Ap1g2 – AP-1 complex subunit gamma-like 2 in Mus musculus

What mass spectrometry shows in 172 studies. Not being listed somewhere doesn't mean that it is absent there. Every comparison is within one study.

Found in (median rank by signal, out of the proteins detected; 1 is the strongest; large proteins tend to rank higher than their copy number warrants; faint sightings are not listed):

  MIN6 cells	#370 of 8300 (1 study)
  intestinal villus	#360 of 1000 (1 study)
  induced regulatory T cells	#980 of 3800 (1 study)
  AML cells	#1300 of 5600 (1 study)
  ileum	#1400 of 6100 (1 study)
  proximal colon	#1400 of 5900 (1 study)
  distal colon	#1500 of 6000 (1 study)
  B cells	#1500 of 6000 (3 studies, 1400 to 1900)
  lacrimal gland	#750 of 1500 (1 study)
  blood myeloid cells	#1600 of 6000 (1 study)
  T-cell blasts	#1400 of 4100 (1 study)
  jejunum	#1600 of 5400 (3 studies, 1400 to 1700)
  spleen T cells	#1300 of 3300 (1 study)
  activated B cells	#2000 of 7800 (2 studies, 1900 to 2100)
  colon epithelium (Mus musculus with Citrobacter rodentium)	#1900 of 6300 (1 study)
  intestinal organoids	#1600 of 4600 (3 studies, 1400 to 2600)
  blood progenitor cells	#2200 of 8300 (1 study)
  spleen B cells	#1900 of 5900 (2 studies, 1800 to 1900)
  colon epithelial cells	#2000 of 6800 (3 studies, 1900 to 3100)
  naive CD8+ T cells	#1700 of 4700 (2 studies, 1500 to 1900)
  cytotoxic T cells	#2000 of 6600 (5 studies, 1700 to 2400)
  CD8+ T cells	#2000 of 6700 (11 studies, middle half 1900 to 2300)
  CD4+ T cells	#2100 of 7100 (7 studies, 1400 to 2800)
  thymus	#2200 of 7900 (2 studies, 1800 to 2700)
  pancreas	#2300 of 7400 (2 studies, 1100 to 3500)
  marginal zone B cells	#1900 of 4900 (1 study)
  splenic marginal zone B cells	#1900 of 4900 (1 study)
  paw skin	#2300 of 6900 (2 studies, 2200 to 2400)
  intestine	#2400 of 7600 (3 studies, 1200 to 2400)
  naive CD4+ T cells	#1600 of 3500 (4 studies, 920 to 2100)
  saliva	#1500 of 2700 (1 study)
  alveolar macrophages	#1800 of 4000 (1 study)
  small intestine epithelium	#1900 of 4200 (2 studies, 1500 to 2200)
  intestinal epithelial cells	#2500 of 7300 (1 study)
  peritoneal exudate cells	#2000 of 4700 (1 study)
  Th2 cells	#2500 of 7200 (2 studies, 2100 to 2800)
  natural killer cells	#2000 of 4600 (2 studies, 1900 to 2000)
  IMG microglial cells	#2600 of 7700 (2 studies, 2300 to 2900)
  small intestine	#2300 of 6000 (2 studies, 1900 to 2700)
  peritoneal mast cells	#2100 of 4700 (1 study)
  activated CD4+ T cells	#2100 of 4600 (2 studies, 1500 to 2600)
  spleen	#2700 of 7500 (9 studies, middle half 2400 to 3400)
  colon	#2500 of 6100 (6 studies, 1600 to 3800)
  large intestine	#2800 of 7300 (1 study)
  T cells	#2600 of 6100 (3 studies, 2600 to 2700)
  spinal cord macrophages	#3100 of 8400 (1 study)
  intestinal crypts	#2100 of 3800 (2 studies, 1900 to 2200)
  γδT17 cells	#2700 of 6100 (1 study)
  bone marrow	#3000 of 7600 (2 studies, 2300 to 3700)
  pancreatic cancer organoids	#2400 of 5100 (1 study)
  colon (Mus musculus with Citrobacter rodentium)	#2400 of 4700 (1 study)
  bone marrow pro/pre-B cells	#2300 of 4200 (1 study)
  nucleus pulposus	#2300 of 4300 (1 study)
  fetal liver HSPCs	#2200 of 3800 (1 study)
  pre-B cells	#2000 of 3100 (1 study)
  Paneth cells	#2500 of 4600 (1 study)
  N9 microglia	#3000 of 6300 (1 study)
  cancer-associated fibroblasts	#2800 of 5500 (1 study)
  lung tumor	#2800 of 5500 (1 study)
  Paneth cells (Mus musculus with Salmonella enterica)	#2600 of 4600 (1 study)
  bone marrow inflammatory monocytes	#3200 of 6700 (1 study)
  stomach	#3400 of 7700 (3 studies, 3000 to 4600)
  lymph node T cells	#3300 of 7000 (1 study)
  cecum	#2600 of 4200 (1 study)
  bone marrow-derived macrophages	#3200 of 6300 (6 studies, 2500 to 3900)
  immortalized macrophages	#2800 of 4900 (1 study)
  preosteoclasts	#3000 of 5600 (1 study)
  RAW264.7 cells	#3000 of 5300 (3 studies, 2900 to 3400)
  pancreatic islets	#3800 of 8400 (3 studies, 2000 to 5800)
  adipose tissue	#3300 of 6500 (1 study)
  blood basophils	#2500 of 3700 (1 study)
  BMA3.1A7 cells	#3100 of 5500 (1 study)
  gonadal white adipocytes	#3700 of 7600 (1 study)
  bone marrow monocytes	#2700 of 4100 (1 study)
  lung	#3600 of 7000 (7 studies, 3300 to 5400)
  activated splenocytes	#3100 of 5000 (1 study)
  splenic red pulp macrophages	#3600 of 6400 (1 study)
  glomeruli	#4400 of 9700 (1 study)
  primary neurons	#4300 of 9200 (1 study)
  B16-F10 cells	#3900 of 7400 (1 study)
  Ba/F3 cells	#3200 of 4900 (1 study)
  LM3 cells	#3500 of 5800 (1 study)
  microglia	#3900 of 7400 (3 studies, 3800 to 4200)
  immortalized bone marrow-derived macrophages	#3500 of 5700 (2 studies, 3400 to 3500)
  NSC-34 cells	#3700 of 6300 (1 study)
  peritoneal macrophages	#4000 of 6800 (1 study)
  liver sinusoidal endothelial cells	#4000 of 6500 (1 study)
  pancreatic epithelial cells	#3700 of 5400 (1 study)
  visceral adipose tissue	#4700 of 8700 (1 study)
  mIMCD3 cells	#3700 of 5500 (1 study)
  brown adipose tissue	#3900 of 6100 (3 studies, 3500 to 4100)
  J774A.1 cells	#3900 of 5900 (1 study)
  hematopoietic progenitor cells	#4100 of 6600 (1 study)
  mast cells	#4100 of 6600 (1 study)
  hepatoma cells	#4800 of 8600 (1 study)
  Th17 cells	#4100 of 6000 (1 study)
  embryo head	#4600 of 7400 (1 study)
  subcutaneous adipose tissue	#5000 of 8700 (1 study)
  forearm bone	#4300 of 6400 (1 study)
  brain endothelial cells	#4600 of 7200 (1 study)
  cortical astrocytes	#4600 of 6500 (1 study)
  BV-2 cells	#5100 of 8100 (1 study)
  somites	#5100 of 7800 (1 study)
  kidney	#5100 of 7900 (3 studies, 4500 to 5400)
  liver	#4800 of 7100 (5 studies, 3200 to 6200)
  pancreatic cancer cells	#4900 of 7100 (1 study)
  posterior presomitic mesoderm	#5200 of 7400 (1 study)
  anterior presomitic mesoderm	#5200 of 7500 (1 study)

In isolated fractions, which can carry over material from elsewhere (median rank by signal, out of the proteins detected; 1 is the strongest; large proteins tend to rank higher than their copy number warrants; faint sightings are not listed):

  intestinal organoids, mitochondria	#460 of 2700 (1 study)
  bone marrow, cytoplasm	#1700 of 7300 (1 study)

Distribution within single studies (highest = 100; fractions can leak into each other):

  intestinal villus 100, intestinal crypt (Paneth cell-enriched) 16
  small intestine 100, bone marrow 79, spleen 70, large intestine 66, down to kidney 25
  paw skin 100, dorsal root ganglion 48, dorsal spinal cord 46

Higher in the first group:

  leukemia with homozygous mutant IL7R vs control pro/pre-B cells, in sorted CD45-intermediate B220-intermediate IgM-negative pro- and pre-B cell precursors from bone marrow of mice: 1.8-fold (n=3)
  germ-free vs conventional microbiota, in cecum of adult female C57BL/6J mice: 2.3-fold (n=7)
  Elp3 knockout vs control, both with 50 nM rapamycin, in mouse EPP2 pancreatic cancer cells with doxycycline-induced Cas9: 1.6-fold (n=5)
  Rbm20 R636Q knock-in vs wild type, in NP-40 soluble fraction of left ventricles of 14-17 week old mice: 1.4-fold (n=6)
  differentiated enterocyte-like state (Wnt inhibition with IWP-2) vs crypt-like state (Wnt stimulation with CHIR99021), in mini-gut organoids grown from mouse Lgr5+ intestinal stem cells in Matrigel: 2.1-fold (n=3)
  differentiated (Wnt inhibition, IWP-2) vs crypt-like (Wnt stimulation, CHIR99021), in mini-gut organoids grown in Matrigel from mouse Lgr5+ intestinal stem cells: 2.1-fold (n=3)
  liver-specific Lonp1 knockout vs wild type, in liver of mice: 3.6-fold (n=3)
  hepatocyte-specific Atg7 knockout vs control, in cytoplasmic fraction of livers from 3-month-old C57BL/6 mice: 7.4-fold
  hepatocyte Atg7 knockout with p62 S351A vs control, in cytoplasmic fraction of livers from 3-month-old C57BL/6 mice: 3.2-fold
  high-fat diet vs normal chow diet, in liver of mice: 1.6-fold (n=8)
  bleomycin vs saline, in Vcan heterozygous mice, in lung tissue of mice: quantified only in Vcan+/- bleomycin (n=3)
  beta-cell Vps41 knockout vs floxed control, in pancreatic islets of female mice: 1.6-fold (n=3)
  Pkp2 conditional knockout vs control, in right ventricle of mice: 1.4-fold (n=5)

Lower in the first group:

  LPS + IL-4 stimulation vs naive, in primary B cells from mouse lymph nodes, activated in culture: 1.9-fold (n=3)
  activated vs naive, in primary B cells from mouse lymph nodes: 2.2-fold (n=3)
  TLR9 ligand added vs none, in wild-type B cells stimulated with anti-IgM and anti-CD40, in splenic CD23+ B cells from mice, purified and stimulated in vitro: 1.4-fold (n=4)
  TLR9 ligand added vs none, in Rock1 knockout B cells stimulated with anti-IgM and anti-CD40, in splenic CD23+ B cells from mice, purified and stimulated in vitro: 1.4-fold (n=4)
  anti-CD40 + IL-4 (40 h) vs naive, in B cells purified from lymph nodes of adult C57BL/6 mice: 2-fold (n=3)
  anti-IgM (40 h) vs naive, in B cells purified from lymph nodes of adult C57BL/6 mice: 1.8-fold (n=3)
  anti-IgM + anti-CD40 (40 h) vs naive, in B cells purified from lymph nodes of adult C57BL/6 mice: 2-fold (n=3)
  anti-IgM + anti-CD40 + IL-4 (40 h) vs naive, in B cells purified from lymph nodes of adult C57BL/6 mice: 2.2-fold (n=3)
  anti-IgM + IL-4 (40 h) vs naive, in B cells purified from lymph nodes of adult C57BL/6 mice: 2.1-fold (n=3)
  Lrrc58 siRNA B vs scramble siRNA, in primary hepatocytes isolated from mouse liver, cultured: 1.4-fold (n=5)
  extracellular Kdo2-lipid A (1 ng/mL, 24 h) vs untreated, in immortalized bone-marrow-derived macrophages from mice: 3-fold (n=3)
  high-fat diet-induced obesity vs chow-fed control, in inguinal white adipose tissue of adult male C57BL/6J mice: 1.9-fold (n=5)
  p62 T352A knock-in vs p62 wild type, both with hepatocyte Atg7 knockout, in cytoplasmic fraction of livers from 3-month-old C57BL/6 mice: 6.1-fold
  LPS (100 ng/ml, 24 h) vs untrained, in macrophages differentiated in culture from mouse Hoxb8 progenitors with M-CSF: 1.9-fold (n=4)
  Ndufs4 knockout vs non-targeting control, in allograft tumors of mouse melanoma cells grown in C57BL/6 mice: 1.3-fold (n=4)

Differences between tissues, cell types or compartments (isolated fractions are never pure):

  cTECs vs mTECs, in Mus musculus: 1.6-fold lower (n=3)
  crypt region (Paneth cell-enriched) vs villi, in laser-capture microdissected regions of mouse small intestine: 5.6-fold lower (n=3)
  exosomes vs parental cell lysate, in Mus musculus T-cell blasts: 2.6-fold lower (n=3)